# Schizosaccharomyces pombe rpb1 – DNA-directed RNA polymerase II subunit rpb1 [P36594]

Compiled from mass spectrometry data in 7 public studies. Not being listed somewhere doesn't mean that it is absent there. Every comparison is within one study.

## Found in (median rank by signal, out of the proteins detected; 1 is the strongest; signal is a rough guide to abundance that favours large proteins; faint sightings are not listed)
• cultured cells | #700 of 1800 (4 studies, 530 to 800)

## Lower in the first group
• phosphate-free medium for 24 h vs before starvation, in Schizosaccharomyces pombe whole-cell lysates: 1.4×

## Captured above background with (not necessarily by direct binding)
• GFP-CENP-A (Cnp1) pull-down vs untagged control, in anti-GFP pull-downs of MNase-solubilized chromatin from fission yeast cells: 7.5× (n=4)
• Hap2-GFP pull-down vs untagged control, in anti-GFP pull-downs from fission yeast cells: 120× (n=3)
• Ino80-3HA pull-down vs untagged control, in anti-HA pull-downs from fission yeast cells: 59× (n=3)
• Epe1-GFP pull-down vs untagged control, in anti-GFP pull-downs from Schizosaccharomyces pombe cells: 2.5× (n=3)